PE O-16:1_22:6

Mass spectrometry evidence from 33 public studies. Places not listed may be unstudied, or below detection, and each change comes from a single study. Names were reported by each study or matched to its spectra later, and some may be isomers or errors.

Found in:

• MIA PaCa-2 cells (Homo sapiens); 3 studies
• blood plasma (Homo sapiens); 2 studies
• left ventricle (Homo sapiens); 2 studies
• PANC-1 cells (Homo sapiens); 2 studies
• liver (Mus musculus); 2 studies
• CD8+ T cells (Mus musculus); 2 studies
• blood plasma (Rattus norvegicus); 2 studies
• skeletal muscle (Danio rerio); 1 study
• whole body (Haemonchus contortus); 1 study
• HEK293 cells (Homo sapiens); 1 study
• tongue (Homo sapiens); 1 study
• A375 cells (Homo sapiens); 1 study
• A549 cells (Homo sapiens); 1 study
• A549 cells (Homo sapiens with Rickettsia parkeri); 1 study
• feces (Homo sapiens); 1 study
• subcutaneous adipocytes (Homo sapiens); 1 study
• RCC4 cells (Homo sapiens); 1 study
• dorsolateral prefrontal cortex (Homo sapiens); 1 study
• brain (Mesocricetus auratus); 1 study
• C2C12 cells (Mus musculus); 1 study
• adrenal gland (Mus musculus); 1 study
• brain (Mus musculus); 1 study
• brown adipose tissue (Mus musculus); 1 study
• ear skin (Mus musculus); 1 study
• eye (Mus musculus); 1 study
• kidney (Mus musculus); 1 study
• skeletal muscle (Mus musculus); 1 study
• small intestine (Mus musculus); 1 study
• testis (Mus musculus); 1 study
• white adipose tissue (Mus musculus); 1 study
• retina (Mus musculus); 1 study
• adipose tissue (Mus musculus); 1 study
• blood plasma (Mus musculus); 1 study
• heart (Mus musculus); 1 study
• bone marrow myeloid cells (Mus musculus); 1 study
• blood serum (Mus musculus); 1 study
• bone marrow-derived macrophages (Mus musculus); 1 study
• blood serum (Rattus norvegicus); 1 study
• hippocampus (Rattus norvegicus); 1 study
• gastrocnemius muscle (Rattus norvegicus); 1 study
• heart (Rattus norvegicus); 1 study
• kidney (Rattus norvegicus); 1 study
• lung (Rattus norvegicus); 1 study
• liver (Rattus norvegicus); 1 study
• optic chiasm (Xenopus laevis); 1 study
• optic tectum (Xenopus laevis); 1 study

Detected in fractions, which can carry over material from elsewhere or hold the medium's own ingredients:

• skeletal muscle, mitochondria (Mus musculus); 1 study

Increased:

• human A375 melanoma cells | ranolazine vs no ranolazine, in vemurafenib-resistant cells | 1.7x (n=4)

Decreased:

• human A375 melanoma cells | vemurafenib-resistant vs parental | 1.6x (n=4)
• plasma of female mice with experimental autoimmune encephalomyelitis | lauric acid-rich diet vs normal chow, both with vehicle | 3.1x (n=9)